sept5b – Septin in Danio rerio

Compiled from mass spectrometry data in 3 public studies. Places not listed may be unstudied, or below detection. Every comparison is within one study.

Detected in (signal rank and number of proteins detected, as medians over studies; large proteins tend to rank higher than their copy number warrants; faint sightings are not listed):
* eye; #1100 of 2700 (1 study)
* larva; #2800 of 6000 (1 study)
* embryo; #3500 of 7700 (1 study)